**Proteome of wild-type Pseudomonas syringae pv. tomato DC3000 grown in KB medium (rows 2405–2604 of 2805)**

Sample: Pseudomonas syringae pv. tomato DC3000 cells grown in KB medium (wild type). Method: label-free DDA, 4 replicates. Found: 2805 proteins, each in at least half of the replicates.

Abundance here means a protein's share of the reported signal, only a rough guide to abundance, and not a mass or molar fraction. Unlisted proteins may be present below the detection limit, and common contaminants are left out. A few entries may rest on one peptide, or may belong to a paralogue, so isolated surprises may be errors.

| rank | id | protein | abundance (ppm) | detected in |
| --- | --- | --- | --- | --- |
| 2405 | PSPTO_1057 | PIN domain-containing protein | 13 | 4/4 |
| 2406 | PSPTO_3750 | tRNA-(Ms[2]io[6]A)-hydroxylase | 13 | 4/4 |
| 2407 | PSPTO_1737 | Sensory box/GGDEF domain/EAL domain protein | 13 | 4/4 |
| 2408 | PSPTO_2131 | Sensor histidine kinase | 13 | 4/4 |
| 2409 | PSPTO_2267 | ABC transporter, ATP-binding protein | 13 | 4/4 |
| 2410 | PSPTO_3480 | Methyl-accepting chemotaxis protein | 13 | 4/4 |
| 2411 | pdxA | 4-hydroxythreonine-4-phosphate dehydrogenase | 13 | 3/4 |
| 2412 | PSPTO_5099 |  | 13 | 4/4 |
| 2413 | PSPTO_5110 | 3-oxoacyl-(Acyl-carrier-protein) synthase II, putative | 13 | 3/4 |
| 2414 | PSPTO_3139 | MmcQ/YjbR family DNA-binding protein | 13 | 4/4 |
| 2415 | eutC | Ethanolamine ammonia-lyase small subunit | 13 | 3/4 |
| 2416 | PSPTO_0739 | Lipoprotein, putative | 13 | 3/4 |
| 2417 | PSPTO_4059 |  | 13 | 4/4 |
| 2418 | PSPTO_2852 | Natural product biosynthesis protein | 13 | 2/4 |
| 2419 | PSPTO_1817 | Aromatic amino acid permease | 13 | 3/4 |
| 2420 | PSPTO_3894 | CAIB/BAIF family protein | 13 | 4/4 |
| 2421 | PSPTO_3791 | Rhomboid family protein | 13 | 4/4 |
| 2422 | PSPTO_5137 |  | 13 | 4/4 |
| 2423 | PSPTO_3912 | Cyclic nucleotide-binding protein | 13 | 4/4 |
| 2424 | PSPTO_4850 | SAF domain-containing protein | 13 | 4/4 |
| 2425 | PSPTO_1607 | Lipoprotein | 13 | 4/4 |
| 2426 | PSPTO_5383 | Phosphoglycerate mutase family protein | 13 | 4/4 |
| 2427 | PSPTO_3338 | DsrE family protein | 13 | 4/4 |
| 2428 | PSPTO_1733 |  | 13 | 3/4 |
| 2429 | PSPTO_3882 | Polyamine ABC transporter, ATP-binding protein, putative | 13 | 3/4 |
| 2430 | rlmM | Ribosomal RNA large subunit methyltransferase M | 13 | 3/4 |
| 2431 | PSPTO_0682 | ABC transporter, ATP-binding protein | 13 | 3/4 |
| 2432 | PSPTO_1280 | HTH-type transcriptional regulatory protein TyrR | 13 | 3/4 |
| 2433 | PSPTO_3586 | Transcriptional regulator, LysR family | 12 | 4/4 |
| 2434 | PSPTO_5333 | Solute-binding protein family 3/N-terminal domain-containing protein | 12 | 4/4 |
| 2435 | PSPTO_4259 |  | 12 | 4/4 |
| 2436 | PSPTO_1557 | Transcriptional regulator, LysR family | 12 | 4/4 |
| 2437 | PSPTO_4604 | Site-specific recombinase, phage integrase family | 12 | 3/4 |
| 2438 | PSPTO_1824 | DUF2790 domain-containing protein | 12 | 3/4 |
| 2439 | PSPTO_2951 | Sigma-54 dependent transcriptional regulator | 12 | 4/4 |
| 2440 | miaA | tRNA dimethylallyltransferase | 12 | 4/4 |
| 2441 | PSPTO_2243 |  | 12 | 3/4 |
| 2442 | PSPTO_1039 | Response regulator | 12 | 4/4 |
| 2443 | murI | Glutamate racemase | 12 | 2/4 |
| 2444 | PSPTO_4415 |  | 12 | 4/4 |
| 2445 | PSPTO_3275 | Transcriptional regulator, LysR family | 12 | 4/4 |
| 2446 | PSPTO_5051 | dITP/XTP pyrophosphatase | 12 | 4/4 |
| 2447 | PSPTO_0989 | Chromosome partitioning protein | 12 | 4/4 |
| 2448 | PSPTO_1504 | Lipoprotein, putative | 12 | 4/4 |
| 2449 | PSPTO_4238 | ABC transporter, periplasmic substrate-binding protein | 12 | 2/4 |
| 2450 | PSPTO_3692 | TonB-dependent siderophore receptor | 12 | 4/4 |
| 2451 | aat | Leucyl/phenylalanyl-tRNA--protein transferase | 12 | 4/4 |
| 2452 | PSPTO_0052 | TnsE C-terminal domain-containing protein | 12 | 3/4 |
| 2453 | msrP | Protein-methionine-sulfoxide reductase catalytic subunit MsrP | 12 | 4/4 |
| 2454 | PSPTO_0137 | TIGR02444 family protein | 12 | 2/4 |
| 2455 | PSPTO_0701 |  | 11 | 3/4 |
| 2456 | PSPTO_0535 | Site-specific recombinase, phage integrase family | 11 | 3/4 |
| 2457 | PSPTO_4129 | Uncharacterized protein | 11 | 4/4 |
| 2458 | PSPTO_3840 |  | 11 | 4/4 |
| 2459 | PSPTO_5587 | Glycosyl transferase, group 2 family protein | 11 | 3/4 |
| 2460 | PSPTO_3713 | Methyltransferase type 11 domain-containing protein | 11 | 2/4 |
| 2461 | PSPTO_3307 |  | 11 | 4/4 |
| 2462 | PSPTO_5503 | YeeE/YedE family protein | 11 | 3/4 |
| 2463 | PSPTO_2527 | S-adenosylmethionine-dependent methyltransferase domain-containing protein | 11 | 3/4 |
| 2464 | PSPTO_1465 | Bacterial transferase, hexapeptide repeat protein | 11 | 4/4 |
| 2465 | PSPTO_3306 | Phospholipase/carboxylesterase family protein | 11 | 4/4 |
| 2466 | PSPTO_5096 | AMP-binding enzyme family protein | 11 | 4/4 |
| 2467 | PSPTO_3147 | VWFA domain-containing protein | 11 | 3/4 |
| 2468 | PSPTO_2567 | Phosphonate metabolism protein, PhnP | 11 | 4/4 |
| 2469 | PSPTO_1894 | DNA-binding response regulator | 11 | 4/4 |
| 2470 | PSPTO_4888 | Branched-chain amino acid ABC transporter, ATP-binding protein | 11 | 2/4 |
| 2471 | PSPTO_0527 | Uncharacterized protein | 11 | 4/4 |
| 2472 | PSPTO_4360 | Dehydrogenase, putative | 11 | 3/4 |
| 2473 | PSPTO_1201 | Lipoprotein, putative | 11 | 3/4 |
| 2474 | PSPTO_0372 | ISPsy7, transposase | 11 | 4/4 |
| 2475 | PSPTO_4889 | Branched-chain amino acid ABC transporter, ATP-binding protein | 11 | 2/4 |
| 2476 | PSPTO_5107 | 3-oxoacyl-(Acyl-carrier-protein) synthase II, putative | 11 | 4/4 |
| 2477 | PSPTO_3175 | SPOR domain-containing protein | 11 | 4/4 |
| 2478 | PSPTO_1581 | Conserved domain protein | 11 | 4/4 |
| 2479 | PSPTO_5375 | Addiction module antidote protein | 11 | 3/4 |
| 2480 | PSPTO_2160 | Efflux transporter, RND family, MFP subunit | 11 | 2/4 |
| 2481 | PSPTO_1031 |  | 11 | 4/4 |
| 2482 | aroQ | 3-dehydroquinate dehydratase | 11 | 2/4 |
| 2483 | PSPTO_0050 | Three-Cys-motif partner protein TcmP | 11 | 4/4 |
| 2484 | betA | Oxygen-dependent choline dehydrogenase | 11 | 2/4 |
| 2485 | PSPTO_0817 | Oxidoreductase, FAD-binding protein | 11 | 4/4 |
| 2486 | PSPTO_0078 | DUF4870 domain-containing protein | 10 | 3/4 |
| 2487 | PSPTO_B0073 | PIN domain protein | 10 | 3/4 |
| 2488 | PSPTO_3809 | Oxidoreductase, short chain dehydrogenase/reductase family | 10 | 4/4 |
| 2489 | PSPTO_1376 |  | 10 | 2/4 |
| 2490 | PSPTO_1249 |  | 10 | 4/4 |
| 2491 | PSPTO_0610 |  | 10 | 3/4 |
| 2492 | PSPTO_0058 | Transposase | 10 | 4/4 |
| 2493 | PSPTO_3580 | Methyl-accepting chemotaxis protein | 10 | 2/4 |
| 2494 | PSPTO_4034 | CinA domain protein | 10 | 2/4 |
| 2495 | PSPTO_3820 | DUF1285 domain-containing protein | 10 | 3/4 |
| 2496 | PSPTO_5052 | Heme chaperone HemW | 10 | 4/4 |
| 2497 | PSPTO_3157 | DUF4880 domain-containing protein | 10 | 3/4 |
| 2498 | PSPTO_2065 | Enoyl-CoA hydratase/isomerase family protein | 10 | 3/4 |
| 2499 | PSPTO_4177 | 2-hydroxychromene-2-carboxylate isomerase family protein | 10 | 4/4 |
| 2500 | PSPTO_1632 | Acetyltransferase, GNAT family | 10 | 4/4 |
| 2501 | PSPTO_1308 | AcrB/AcrD/AcrF family protein | 10 | 2/4 |
| 2502 | inh | Alkaline proteinase inhibitor | 9.9 | 4/4 |
| 2503 | PSPTO_0377 | Metal ion efflux outer membrane protein, putative | 9.9 | 2/4 |
| 2504 | PSPTO_3628 |  | 9.9 | 4/4 |
| 2505 | PSPTO_4639 | Cyclic diguanosine monophosphate-binding protein | 9.8 | 2/4 |
| 2506 | PSPTO_1712 |  | 9.8 | 4/4 |
| 2507 | PSPTO_1631 | Osmoprotectant NAGGN system M42 family peptidase | 9.8 | 4/4 |
| 2508 | PSPTO_5268 |  | 9.7 | 4/4 |
| 2509 | PSPTO_0742 | MaoC-like domain protein | 9.7 | 3/4 |
| 2510 | PSPTO_4519 | Non-ribosomal peptide synthetase, terminal component | 9.6 | 3/4 |
| 2511 | PSPTO_4338 | Oxidoreductase, iron-sulfur-binding protein | 9.6 | 4/4 |
| 2512 | PSPTO_5557 |  | 9.6 | 4/4 |
| 2513 | PSPTO_2096 | Prophage PssSM-02, GDSL-like lipase | 9.6 | 2/4 |
| 2514 | PSPTO_5549 | histidine kinase | 9.6 | 4/4 |
| 2515 | PSPTO_0116 | Transcriptional regulator, LysR family | 9.6 | 2/4 |
| 2516 | PSPTO_3520 | Universal stress protein | 9.5 | 4/4 |
| 2517 | rlmF | Ribosomal RNA large subunit methyltransferase F | 9.5 | 4/4 |
| 2518 | PSPTO_3438 |  | 9.5 | 4/4 |
| 2519 | PSPTO_5060 | L-threonate dehydrogenase | 9.5 | 2/4 |
| 2520 | rpoZ | DNA-directed RNA polymerase subunit omega | 9.5 | 4/4 |
| 2521 | greB | Transcription elongation factor GreB | 9.5 | 3/4 |
| 2522 | PSPTO_1753 | MBL fold metallo-hydrolase | 9.5 | 4/4 |
| 2523 | PSPTO_5515 | Transcriptional regulator, RpiR family | 9.5 | 4/4 |
| 2524 | PSPTO_2452 |  | 9.4 | 4/4 |
| 2525 | PSPTO_4405 |  | 9.4 | 2/4 |
| 2526 | pdxB | Erythronate-4-phosphate dehydrogenase | 9.4 | 4/4 |
| 2527 | PSPTO_2304 | Nitrate transporter | 9.4 | 2/4 |
| 2528 | PSPTO_3906 | VWA domain-containing protein | 9.3 | 4/4 |
| 2529 | PSPTO_1206 | Metal-pseudopaline receptor CntO | 9.3 | 4/4 |
| 2530 | PSPTO_2250 | Transglutaminase-like domain protein | 9.2 | 4/4 |
| 2531 | PSPTO_1441 | Omega-amidase YafV | 9.2 | 4/4 |
| 2532 | PSPTO_0776 |  | 9.2 | 3/4 |
| 2533 | PSPTO_3133 | Methyltransferase, putative | 9.1 | 4/4 |
| 2534 | PSPTO_0363 |  | 9.1 | 2/4 |
| 2535 | PSPTO_0955 |  | 9 | 2/4 |
| 2536 | PSPTO_3334 | Transcriptional regulator, LysR family | 9 | 4/4 |
| 2537 | PSPTO_0595 | BPL/LPL catalytic domain-containing protein | 8.9 | 2/4 |
| 2538 | PSPTO_1874 |  | 8.9 | 4/4 |
| 2539 | PSPTO_0897 | DNA-binding response regulator, LuxR family | 8.9 | 4/4 |
| 2540 | PSPTO_5032 |  | 8.9 | 4/4 |
| 2541 | PSPTO_2000 | Antitoxin | 8.8 | 4/4 |
| 2542 | PSPTO_2903 | Transcriptional regulator, LysR family | 8.8 | 3/4 |
| 2543 | PSPTO_0882 | Uncharacterized protein | 8.8 | 3/4 |
| 2544 | pyrR | Bifunctional protein PyrR | 8.8 | 4/4 |
| 2545 | PSPTO_1462 | MutT/nudix family protein | 8.8 | 2/4 |
| 2546 | PSPTO_0993 | Serine kinase/phosphatase | 8.7 | 2/4 |
| 2547 | PSPTO_1294 | Glucose ABC transporter, permease protein, putative | 8.7 | 4/4 |
| 2548 | PSPTO_0172 | DUF3630 family protein | 8.7 | 4/4 |
| 2549 | lipB | Octanoyltransferase | 8.6 | 2/4 |
| 2550 | PSPTO_1350 | Peptidase M48 domain-containing protein | 8.6 | 3/4 |
| 2551 | PSPTO_4551 | ABC transporter, ATP-binding protein | 8.6 | 4/4 |
| 2552 | def2 | Peptide deformylase 2 | 8.6 | 2/4 |
| 2553 | PSPTO_4237 | Lipoprotein, putative | 8.6 | 2/4 |
| 2554 | PSPTO_5517 | Tim44-like domain-containing protein | 8.6 | 4/4 |
| 2555 | avrE | Type III effector AvrE | 8.6 | 3/4 |
| 2556 | PSPTO_2564 | Phosphonate ABC transporter, ATP-binding protein | 8.5 | 4/4 |
| 2557 | PSPTO_3685 | Methyl-accepting chemotaxis protein | 8.5 | 3/4 |
| 2558 | PSPTO_0885 | Sucrose-6-phosphate hydrolase | 8.4 | 4/4 |
| 2559 | PSPTO_1158 | Transcriptional regulator, TetR family | 8.4 | 2/4 |
| 2560 | PSPTO_0029 | Transposition helper protein | 8.4 | 3/4 |
| 2561 | PSPTO_4101 |  | 8.3 | 2/4 |
| 2562 | PSPTO_0006 | Type I restriction-modification system, S subunit, EcoA family | 8.3 | 4/4 |
| 2563 | PSPTO_3165 | Lipoprotein, putative | 8.3 | 2/4 |
| 2564 | PSPTO_2293 | Esterase/lipase/thioesterase family protein | 8.3 | 2/4 |
| 2565 | PSPTO_4851 | Bacterial type II/III secretion system protein | 8.2 | 2/4 |
| 2566 | PSPTO_2307 | Nitrate ABC transporter substrate-binding protein | 8.2 | 4/4 |
| 2567 | PSPTO_2306 |  | 8.1 | 3/4 |
| 2568 | PSPTO_3554 |  | 8.1 | 2/4 |
| 2569 | PSPTO_3989 | Lipoprotein, putative | 8 | 2/4 |
| 2570 | PSPTO_4802 | Sel1 repeat family protein | 8 | 2/4 |
| 2571 | PSPTO_3826 |  | 7.9 | 2/4 |
| 2572 | PSPTO_2868 | DUF2252 domain-containing protein | 7.9 | 2/4 |
| 2573 | PSPTO_3092 | Methyltransferase | 7.9 | 4/4 |
| 2574 | PSPTO_4661 | Acetyltransferase, GNAT family | 7.9 | 2/4 |
| 2575 | PSPTO_2196 | Succinate dehydrogenase hydrophobic membrane anchor subunit | 7.8 | 4/4 |
| 2576 | PSPTO_5426 | Type VI secretion system baseplate subunit TssG | 7.8 | 4/4 |
| 2577 | PSPTO_3247 | Mandelate racemase/muconate lactonizing enzyme family protein | 7.8 | 2/4 |
| 2578 | PSPTO_0313 | Cyclic nucleotide-binding protein | 7.8 | 3/4 |
| 2579 | PSPTO_B0043 | Major facilitator family transporter | 7.7 | 2/4 |
| 2580 | PSPTO_0186 | D,D-heptose 1,7-bisphosphate phosphatase | 7.7 | 2/4 |
| 2581 | PSPTO_3807 | Lipoprotein, putative | 7.7 | 4/4 |
| 2582 | PSPTO_2529 | Peptidyl-prolyl cis-trans isomerase | 7.7 | 3/4 |
| 2583 | PSPTO_0466 | Methyl-accepting chemotaxis protein | 7.6 | 3/4 |
| 2584 | PSPTO_0021 | Tetratricopeptide repeat protein | 7.6 | 4/4 |
| 2585 | PSPTO_1939 |  | 7.6 | 3/4 |
| 2586 | PSPTO_4582 | Cation transporter | 7.6 | 4/4 |
| 2587 | PSPTO_1915 | Bacterial transferase, hexapeptide repeat protein | 7.6 | 3/4 |
| 2588 | PSPTO_2620 | CBS domain protein | 7.5 | 2/4 |
| 2589 | PSPTO_4542 | GAF domain protein | 7.5 | 3/4 |
| 2590 | PSPTO_1373 |  | 7.4 | 2/4 |
| 2591 | PSPTO_2396 | Oxidoreductase, short chain dehydrogenase/reductase family | 7.4 | 3/4 |
| 2592 | PSPTO_4771 | Glycosaminoglycan attachment site | 7.4 | 2/4 |
| 2593 | PSPTOA0028 |  | 7.4 | 4/4 |
| 2594 | PSPTO_1502 | Transcriptional regulator, TetR family | 7.3 | 4/4 |
| 2595 | PSPTO_2503 | DUF3828 domain-containing protein | 7.2 | 2/4 |
| 2596 | PSPTO_0778 |  | 7.2 | 2/4 |
| 2597 | pxpA2 | 5-oxoprolinase subunit A 2 | 7.2 | 4/4 |
| 2598 | PSPTO_0589 |  | 7.2 | 3/4 |
| 2599 | PSPTO_1529 | ArsC family protein | 7.1 | 4/4 |
| 2600 | PSPTO_5392 | Uncharacterized protein | 7.1 | 4/4 |
| 2601 | PSPTO_1061 | Methyl-accepting chemotaxis protein | 7.1 | 3/4 |
| 2602 | PSPTO_0008 | type I site-specific deoxyribonuclease | 7 | 2/4 |
| 2603 | PSPTO_2856 | Site-specific recombinase, phage integrase family | 7 | 3/4 |
| 2604 | PSPTO_0758 | 2-oxoglutarate-dependent ethylene/succinate-forming enzyme | 7 | 2/4 |